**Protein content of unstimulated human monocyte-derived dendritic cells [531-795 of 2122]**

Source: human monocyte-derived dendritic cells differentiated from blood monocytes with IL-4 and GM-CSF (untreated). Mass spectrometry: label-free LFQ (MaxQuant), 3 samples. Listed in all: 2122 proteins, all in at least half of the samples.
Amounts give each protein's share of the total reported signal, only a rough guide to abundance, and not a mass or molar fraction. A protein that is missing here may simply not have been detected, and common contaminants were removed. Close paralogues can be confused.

Gene name,Protein id,Protein,Amount (%),Detected in
MIF,P14174,Macrophage migration inhibitory factor,0.024,3/3
VDAC3,Q9Y277,Non-selective voltage-gated ion channel VDAC3,0.024,3/3
ACSL3,O95573,Fatty acid CoA ligase Acsl3,0.024,3/3
HLA-DQB1/HLA-DQB2,P01920,"HLA class II histocompatibility antigen, DQ beta 1 chain",0.024,2/3
EIF2S3/EIF2S3B,P41091,Eukaryotic translation initiation factor 2 subunit 3,0.024,3/3
ERAP1,Q9NZ08,Endoplasmic reticulum aminopeptidase 1,0.024,3/3
GOT2,P00505,"Aspartate aminotransferase, mitochondrial",0.024,3/3
VPS29,Q9UBQ0,Vacuolar protein sorting-associated protein 29,0.024,3/3
RPL23A,P62750,Large ribosomal subunit protein uL23,0.024,3/3
LRPPRC,P42704,"Leucine-rich PPR motif-containing protein, mitochondrial",0.024,3/3
CAND1,Q86VP6,Cullin-associated NEDD8-dissociated protein 1,0.024,3/3
RPL13,P26373,Large ribosomal subunit protein eL13,0.024,3/3
RAB10,P61026,Ras-related protein Rab-10,0.024,3/3
ARHGAP45,Q92619,Rho GTPase-activating protein 45,0.024,3/3
HMOX1,P09601,Heme oxygenase 1,0.024,3/3
HCK/SLA2,P08631,Tyrosine-protein kinase HCK,0.024,3/3
RNF213,Q63HN8,E3 ubiquitin-protein ligase RNF213,0.024,3/3
EPB41L2,O43491,Band 4.1-like protein 2,0.023,3/3
ARRB1,P49407,Beta-arrestin-1,0.023,3/3
PPP1R12A/PPP1R12B,O14974,Protein phosphatase 1 regulatory subunit 12A,0.023,3/3
PSMC2,P35998,26S proteasome regulatory subunit 7,0.023,3/3
RAB6A/RAB6B/RAB6C,P20340,Ras-related protein Rab-6A,0.023,3/3
KHDRBS1/KHDRBS2,Q07666,"KH domain-containing, RNA-binding, signal transduction-associated protein 1",0.023,3/3
FKBP4,Q02790,Peptidyl-prolyl cis-trans isomerase FKBP4,0.023,3/3
PLEKHO2,Q8TD55,Pleckstrin homology domain-containing family O member 2,0.023,3/3
HSD17B10,Q99714,3-hydroxyacyl-CoA dehydrogenase type-2,0.023,3/3
TMT1A,Q9H8H3,Thiol S-methyltransferase TMT1A,0.023,3/3
ILF2,Q12905,Interleukin enhancer-binding factor 2,0.023,3/3
GAA,P10253,Lysosomal alpha-glucosidase,0.023,3/3
SRP72,O76094,Signal recognition particle subunit SRP72,0.023,3/3
RPL14,P50914,Large ribosomal subunit protein eL14,0.023,3/3
MTDH,Q86UE4,Protein LYRIC,0.023,3/3
HDGF,P51858,Hepatoma-derived growth factor,0.023,3/3
ARL6IP5,O75915,PRA1 family protein 3,0.023,3/3
NUMA1,Q14980,Nuclear mitotic apparatus protein 1,0.023,3/3
PSMB8,P28062,Proteasome subunit beta type-8,0.022,3/3
CLC,Q05315,Galectin-10,0.022,2/3
ARL8A,Q96BM9,ADP-ribosylation factor-like protein 8A,0.022,3/3
QARS1,P47897,Glutamine--tRNA ligase,0.022,3/3
ATP2B1/ATP2B2,P20020,Plasma membrane calcium-transporting ATPase 1,0.022,3/3
CNBP,P62633,CCHC-type zinc finger nucleic acid binding protein,0.022,3/3
GATD3,P0DPI2,"Glutamine amidotransferase-like class 1 domain-containing protein 3, mitochondrial",0.022,3/3
KARS1,Q15046,Lysine--tRNA ligase,0.022,3/3
NUCB1,Q02818,Nucleobindin-1,0.022,3/3
DDOST,P39656,Dolichyl-diphosphooligosaccharide--protein glycosyltransferase 48 kDa subunit,0.022,3/3
PDHB,P11177,"Pyruvate dehydrogenase E1 component subunit beta, mitochondrial",0.022,3/3
MYOF/ACAT1,Q9NZM1,Myoferlin,0.022,3/3
FCER2,P06734,Low affinity immunoglobulin epsilon Fc receptor,0.022,3/3
SIRPA/SIRPB1/SIRPG,P78324,Tyrosine-protein phosphatase non-receptor type substrate 1,0.022,3/3
APEX1,P27695,DNA repair nuclease/redox regulator APEX1,0.022,3/3
AP2A2,O94973,AP-2 complex subunit alpha-2,0.022,3/3
CACYBP,Q9HB71,Calcyclin-binding protein,0.022,3/3
ERO1A/ERO1B,Q96HE7,ERO1-like protein alpha,0.022,3/3
GRN,P28799,Progranulin,0.021,3/3
PEPD,P12955,Xaa-Pro dipeptidase,0.021,3/3
VAMP8,Q9BV40,Vesicle-associated membrane protein 8,0.021,3/3
UBAP2L,Q14157,Ubiquitin-associated protein 2-like,0.021,3/3
PNP,P00491,Purine nucleoside phosphorylase,0.021,3/3
USP5/USP13,P45974,Ubiquitin carboxyl-terminal hydrolase 5,0.021,3/3
UGGT1,Q9NYU2,UDP-glucose:glycoprotein glucosyltransferase 1,0.021,3/3
EEA1,Q15075,Early endosome antigen 1,0.021,3/3
ETFA,P13804,"Electron transfer flavoprotein subunit alpha, mitochondrial",0.021,3/3
COMT,P21964,Catechol O-methyltransferase,0.021,3/3
NANS,Q9NR45,N-acetylneuraminate-9-phosphate synthase,0.021,3/3
RARS1,P54136,"Arginine--tRNA ligase, cytoplasmic",0.021,3/3
STAT1,P42224,Signal transducer and activator of transcription 1-alpha/beta,0.021,3/3
DDX5,P17844,Probable ATP-dependent RNA helicase DDX5,0.021,3/3
RPL27,P61353,Large ribosomal subunit protein eL27,0.021,3/3
ACTR1A,P61163,Alpha-centractin,0.021,3/3
SNX6,Q9UNH7,Sorting nexin-6,0.021,3/3
ESD,P10768,S-formylglutathione hydrolase,0.021,3/3
RAB8A/RAB15/RAB3B/…,P61006,Ras-related protein Rab-8A,0.021,3/3
IFI16/PYHIN1,Q16666,Gamma-interferon-inducible protein 16,0.021,3/3
SEPTIN11,Q9NVA2,Septin-11,0.021,3/3
TBXAS1,P24557,Thromboxane-A synthase,0.021,3/3
SF3B2,Q13435,Splicing factor 3B subunit 2,0.021,3/3
HMGA1,P17096,High mobility group protein HMG-I/HMG-Y,0.021,3/3
PLCG2,P16885,"1-phosphatidylinositol 4,5-bisphosphate phosphodiesterase gamma-2",0.021,3/3
RPS21,P63220,Small ribosomal subunit protein eS21,0.021,3/3
PPP1R7,Q15435,Protein phosphatase 1 regulatory subunit 7,0.02,3/3
EIF3B,P55884,Eukaryotic translation initiation factor 3 subunit B,0.02,3/3
CAPNS1/CAPNS2,P04632,Calpain small subunit 1,0.02,3/3
ITGB3,P05106,Integrin beta-3,0.02,3/3
LPXN,O60711,Leupaxin,0.02,3/3
FMNL1,O95466,Formin-like protein 1,0.02,3/3
SRI,P30626,Sorcin,0.02,3/3
WIPF1,O43516,WAS/WASL-interacting protein family member 1,0.02,3/3
PSMD6,Q15008,26S proteasome non-ATPase regulatory subunit 6,0.02,3/3
PSMB4,P28070,Proteasome subunit beta type-4,0.02,3/3
MYDGF,Q969H8,Myeloid-derived growth factor,0.02,3/3
DDX3X/DDX4,O00571,ATP-dependent RNA helicase DDX3X,0.02,3/3
H2AZ2/H2AZ1,Q71UI9,Histone H2A.V,0.02,3/3
HNRNPA0,Q13151,Heterogeneous nuclear ribonucleoprotein A0,0.02,3/3
THBS1/THBS2,P07996,Thrombospondin-1,0.02,3/3
SNRPD2,P62316,Small nuclear ribonucleoprotein Sm D2,0.02,3/3
CYCS,P99999,Cytochrome c,0.02,3/3
YARS1,P54577,"Tyrosine--tRNA ligase, cytoplasmic",0.02,3/3
BANF1,O75531,Barrier-to-autointegration factor,0.02,3/3
ADK,P55263,Adenosine kinase,0.02,3/3
LPP,Q93052,Lipoma-preferred partner,0.02,3/3
RCC2,Q9P258,Protein RCC2,0.02,3/3
M6PR,P20645,Cation-dependent mannose-6-phosphate receptor,0.02,3/3
ARHGAP18,Q8N392,Rho GTPase-activating protein 18,0.02,3/3
RPS25,P62851,Small ribosomal subunit protein eS25,0.02,3/3
CDV3,Q9UKY7,Protein CDV3 homolog,0.02,3/3
GALM,Q96C23,Galactose mutarotase,0.02,3/3
GLIPR2,Q9H4G4,Golgi-associated plant pathogenesis-related protein 1,0.02,3/3
PRPF19,Q9UMS4,Pre-mRNA-processing factor 19,0.02,3/3
APMAP,Q9HDC9,Adipocyte plasma membrane-associated protein,0.02,3/3
ATP5F1D,P30049,"ATP synthase F(1) complex subunit delta, mitochondrial",0.02,3/3
ANP32B,Q92688,Acidic leucine-rich nuclear phosphoprotein 32 family member B,0.019,3/3
GLUL,P15104,Glutamine synthetase,0.019,3/3
RAB3GAP2,Q9H2M9,Rab3 GTPase-activating protein non-catalytic subunit,0.019,3/3
H1-3/H1-1/H1-6,P16402,Histone H1.3,0.019,3/3
SERPINB6,P35237,Serpin B6,0.019,3/3
RSU1,Q15404,Ras suppressor protein 1,0.019,3/3
PYCARD,Q9ULZ3,Apoptosis-associated speck-like protein containing a CARD,0.019,3/3
FUBP1,Q96AE4,Far upstream element-binding protein 1,0.019,3/3
RPS23,P62266,Small ribosomal subunit protein uS12,0.019,3/3
SNAP23,O00161,Synaptosomal-associated protein 23,0.019,3/3
DDT/DDTL,P30046,D-dopachrome decarboxylase,0.019,3/3
CKAP4,Q07065,Cytoskeleton-associated protein 4,0.019,3/3
NACA/NACA4P,Q13765,Nascent polypeptide-associated complex subunit alpha,0.019,3/3
ECH1,Q13011,"Delta(3,5)-Delta(2,4)-dienoyl-CoA isomerase, mitochondrial",0.019,3/3
DDB1,Q16531,DNA damage-binding protein 1,0.019,3/3
GCA,P28676,Grancalcin,0.019,3/3
FH,P07954,"Fumarate hydratase, mitochondrial",0.019,3/3
ATIC,P31939,Bifunctional purine biosynthesis protein ATIC,0.019,3/3
LAMP1,P11279,Lysosome-associated membrane glycoprotein 1,0.019,3/3
PSMD1,Q99460,26S proteasome non-ATPase regulatory subunit 1,0.019,3/3
CYC1,P08574,"Cytochrome c1, heme protein, mitochondrial",0.019,3/3
IQGAP2,Q13576,Ras GTPase-activating-like protein IQGAP2,0.019,3/3
ATP6V1G1/ATP6V1G2,O75348,V-type proton ATPase subunit G 1,0.018,3/3
DNAJB11,Q9UBS4,DnaJ homolog subfamily B member 11,0.018,3/3
EIF3I,Q13347,Eukaryotic translation initiation factor 3 subunit I,0.018,3/3
DCTN1,Q14203,Dynactin subunit 1,0.018,3/3
OGDH/OGDHL,Q02218,2-oxoglutarate dehydrogenase complex component E1,0.018,3/3
ATP6V1H,Q9UI12,V-type proton ATPase subunit H,0.018,3/3
MACF1,Q9UPN3,"Microtubule-actin cross-linking factor 1, isoforms 1/2/3/4/5",0.018,2/3
GSPT1,P15170,Eukaryotic peptide chain release factor GTP-binding subunit ERF3A,0.018,3/3
TOR1AIP1,Q5JTV8,Torsin-1A-interacting protein 1,0.018,3/3
SUMO2/SUMO4,P61956,Small ubiquitin-related modifier 2,0.018,3/3
SNX3,O60493,Sorting nexin-3,0.018,3/3
LAMTOR1,Q6IAA8,Ragulator complex protein LAMTOR1,0.018,3/3
MANF,P55145,Mesencephalic astrocyte-derived neurotrophic factor,0.018,3/3
EIF3L,Q9Y262,Eukaryotic translation initiation factor 3 subunit L,0.018,3/3
SYNCRIP,O60506,Heterogeneous nuclear ribonucleoprotein Q,0.018,3/3
DCTN2,Q13561,Dynactin subunit 2,0.018,3/3
SHTN1,A0MZ66,Shootin-1,0.018,3/3
BOLA2,Q9H3K6,BolA-like protein 2,0.017,3/3
MOB1A/MOB1B,Q9H8S9,MOB kinase activator 1A,0.017,3/3
CYB5R3,P00387,NADH-cytochrome b5 reductase 3,0.017,3/3
G3BP1,Q13283,Ras GTPase-activating protein-binding protein 1,0.017,3/3
TXNDC5,Q8NBS9,Thioredoxin domain-containing protein 5,0.017,3/3
PSMC6,P62333,26S proteasome regulatory subunit 10B,0.017,3/3
HNRNPUL1,Q9BUJ2,Heterogeneous nuclear ribonucleoprotein U-like protein 1,0.017,3/3
NAGA,P17050,Alpha-N-acetylgalactosaminidase,0.017,3/3
SCP2,P22307,Sterol carrier protein 2,0.017,3/3
HLA-B,P01889,"HLA class I histocompatibility antigen, B alpha chain",0.017,2/3
PPP1R18,Q6NYC8,Phostensin,0.017,3/3
SEC31A,O94979,Protein transport protein Sec31A,0.017,3/3
ATP5PF,P18859,"ATP synthase peripheral stalk subunit F6, mitochondrial",0.017,3/3
METAP2,P50579,Methionine aminopeptidase 2,0.017,3/3
RPL31,P62899,Large ribosomal subunit protein eL31,0.017,3/3
SULT1A1/SULT1A2,P50225,Sulfotransferase 1A1,0.017,3/3
RPL28,P46779,Large ribosomal subunit protein eL28,0.017,3/3
SNX5,Q9Y5X3,Sorting nexin-5,0.017,3/3
PRKACA/PRKACG,P17612,cAMP-dependent protein kinase catalytic subunit alpha,0.017,3/3
FAM120A/FAM120A2P,Q9NZB2,Constitutive coactivator of PPAR-gamma-like protein 1,0.017,3/3
EIF4H,Q15056,Eukaryotic translation initiation factor 4H,0.017,3/3
IMPDH2,P12268,Inosine-5'-monophosphate dehydrogenase 2,0.017,3/3
NAP1L1,P55209,Nucleosome assembly protein 1-like 1,0.016,3/3
TRIM25,Q14258,E3 ubiquitin/ISG15 ligase TRIM25,0.016,3/3
PRPS1,P60891,Ribose-phosphate pyrophosphokinase 1,0.016,3/3
TMX1,Q9H3N1,Thioredoxin-related transmembrane protein 1,0.016,3/3
NFXL1,Q6ZNB6,NF-X1-type zinc finger protein NFXL1,0.016,3/3
GARS1,P41250,Glycine--tRNA ligase,0.016,3/3
SLC25A6/SLC25A4/SLC25A31,P12236,ADP/ATP translocase 3,0.016,3/3
WAS,P42768,Actin nucleation-promoting factor WAS,0.016,3/3
PSMC5/AFG2A,P62195,26S proteasome regulatory subunit 8,0.016,3/3
SEPTIN6,Q14141,Septin-6,0.016,3/3
PLCB2/PLCB1,Q00722,"1-phosphatidylinositol 4,5-bisphosphate phosphodiesterase beta-2",0.016,3/3
SSB,P05455,Lupus La protein,0.016,3/3
SASH3,O75995,SAM and SH3 domain-containing protein 3,0.016,3/3
AIMP1,Q12904,Aminoacyl tRNA synthase complex-interacting multifunctional protein 1,0.016,3/3
RPS5,P46782,Small ribosomal subunit protein uS7,0.016,3/3
PDHA1/PDHA2,P08559,"Pyruvate dehydrogenase E1 component subunit alpha, somatic form, mitochondrial",0.016,3/3
SF3B3,Q15393,Splicing factor 3B subunit 3,0.016,3/3
FABP3,P05413,"Fatty acid-binding protein, heart",0.016,3/3
GLRX,P35754,Glutaredoxin-1,0.016,3/3
NUDC,Q9Y266,Nuclear migration protein nudC,0.016,3/3
XPO1,O14980,Exportin-1,0.016,3/3
THRAP3,Q9Y2W1,Thyroid hormone receptor-associated protein 3,0.016,3/3
EFTUD2,Q15029,116 kDa U5 small nuclear ribonucleoprotein component,0.016,3/3
COLGALT1,Q8NBJ5,Procollagen galactosyltransferase 1,0.016,3/3
RAP1B/RAP1BL,P61224,Ras-related protein Rap-1b,0.016,3/3
COX6C,P09669,Cytochrome c oxidase subunit 6C,0.016,3/3
DEK,P35659,Protein DEK,0.016,3/3
CRYZ,Q08257,Quinone oxidoreductase,0.016,3/3
TXNL1,O43396,Thioredoxin-like protein 1,0.016,3/3
MTCH2,Q9Y6C9,Mitochondrial carrier homolog 2,0.015,3/3
DAZAP1,Q96EP5,DAZ-associated protein 1,0.015,3/3
NSFL1C,Q9UNZ2,NSFL1 cofactor p47,0.015,3/3
GDI1,P31150,Rab GDP dissociation inhibitor alpha,0.015,3/3
PSMD3,O43242,26S proteasome non-ATPase regulatory subunit 3,0.015,3/3
PSMC4,P43686,26S proteasome regulatory subunit 6B,0.015,3/3
ALYREF,Q86V81,THO complex subunit 4,0.015,3/3
TIGAR,Q9NQ88,"Fructose-2,6-bisphosphatase TIGAR",0.015,3/3
TMED10,P49755,Transmembrane emp24 domain-containing protein 10,0.015,3/3
PRKCD/PRKCQ,Q05655,Protein kinase C delta type,0.015,3/3
LIPA,P38571,Lysosomal acid lipase/cholesteryl ester hydrolase,0.015,3/3
PF4,P02776,Platelet factor 4,0.015,3/3
PAFAH1B1,P43034,Platelet-activating factor acetylhydrolase IB subunit beta,0.015,3/3
ARHGAP1,Q07960,Rho GTPase-activating protein 1,0.015,3/3
RPL13A/RPL13AP3,P40429,Large ribosomal subunit protein uL13,0.015,3/3
NDUFS1,P28331,"NADH-ubiquinone oxidoreductase 75 kDa subunit, mitochondrial",0.015,3/3
GNS,P15586,N-acetylglucosamine-6-sulfatase,0.015,3/3
CHCHD3,Q9NX63,MICOS complex subunit MIC19,0.015,3/3
ME2,P23368,"NAD-dependent malic enzyme, mitochondrial",0.015,3/3
SOAT1,P35610,Sterol O-acyltransferase 1,0.015,3/3
RPLP1,P05386,Large ribosomal subunit protein P1,0.015,3/3
DYNC1I2/DYNC1I1,Q13409,Cytoplasmic dynein 1 intermediate chain 2,0.015,3/3
MAP2K2,P36507,Dual specificity mitogen-activated protein kinase kinase 2,0.014,3/3
PSMD13,Q9UNM6,26S proteasome non-ATPase regulatory subunit 13,0.014,3/3
RPL15,P61313,Large ribosomal subunit protein eL15,0.014,2/3
RPL22/RPL22L1,P35268,Large ribosomal subunit protein eL22,0.014,3/3
CLTB,P09497,Clathrin light chain B,0.014,3/3
ARHGAP25,P42331,Rho GTPase-activating protein 25,0.014,3/3
CTSH,P09668,Pro-cathepsin H,0.014,3/3
SRSF7,Q16629,Serine/arginine-rich splicing factor 7,0.014,3/3
PTGS1,P23219,Prostaglandin G/H synthase 1,0.014,3/3
GLOD4,Q9HC38,Glyoxalase domain-containing protein 4,0.014,3/3
LPCAT2,Q7L5N7,Lysophosphatidylcholine acyltransferase 2,0.014,3/3
EIF4A3,P38919,Eukaryotic initiation factor 4A-III,0.014,3/3
AKR1B1/AKR1B15,P15121,Aldo-keto reductase family 1 member B1,0.014,3/3
PSMD4,P55036,26S proteasome non-ATPase regulatory subunit 4,0.014,3/3
GM2A,P17900,Ganglioside GM2 activator,0.014,3/3
RPL18A,Q02543,Large ribosomal subunit protein eL20,0.014,3/3
ITGA2B,P08514,Integrin alpha-IIb,0.014,3/3
MICAL1,Q8TDZ2,[F-actin]-monooxygenase MICAL1,0.014,3/3
EIF3G,O75821,Eukaryotic translation initiation factor 3 subunit G,0.014,3/3
MAP2K1,Q02750,Dual specificity mitogen-activated protein kinase kinase 1,0.014,3/3
RPS29,P62273,Small ribosomal subunit protein uS14,0.014,3/3
PCMT1,P22061,Protein-L-isoaspartate(D-aspartate) O-methyltransferase,0.014,3/3
PACSIN2,Q9UNF0,Protein kinase C and casein kinase substrate in neurons protein 2,0.014,3/3
PSMC3,P17980,26S proteasome regulatory subunit 6A,0.014,3/3
CBX3,Q13185,Chromobox protein homolog 3,0.014,3/3
PYGL,P06737,"Glycogen phosphorylase, liver form",0.014,3/3
PPA2,Q9H2U2,"Inorganic pyrophosphatase 2, mitochondrial",0.014,3/3
BSG,P35613,Basigin,0.014,3/3
EIF2S1,P05198,Eukaryotic translation initiation factor 2 subunit 1,0.014,3/3
SCAMP2,O15127,Secretory carrier-associated membrane protein 2,0.014,3/3
LACTB,P83111,"Serine beta-lactamase-like protein LACTB, mitochondrial",0.014,3/3
EIF3E,P60228,Eukaryotic translation initiation factor 3 subunit E,0.014,3/3
PSMA2,P25787,Proteasome subunit alpha type-2,0.014,3/3
ELAVL1/ELAVL2/ELAVL4,Q15717,ELAV-like protein 1,0.014,3/3
GLS,O94925,"Glutaminase kidney isoform, mitochondrial",0.014,3/3
HP1BP3,Q5SSJ5,Heterochromatin protein 1-binding protein 3,0.014,3/3
ANKRD44/ANKRD28,Q8N8A2,Serine/threonine-protein phosphatase 6 regulatory ankyrin repeat subunit B,0.014,3/3
CLEC10A,Q8IUN9,C-type lectin domain family 10 member A,0.014,3/3
SNRPB/SNRPN,P14678,Small nuclear ribonucleoprotein-associated proteins B and B',0.013,3/3
APEH,P13798,Acylamino-acid-releasing enzyme,0.013,3/3
ARHGEF1,Q92888,Rho guanine nucleotide exchange factor 1,0.013,3/3
AMPD2,Q01433,AMP deaminase 2,0.013,3/3
ATP5ME,P56385,"ATP synthase F(0) complex subunit e, mitochondrial",0.013,3/3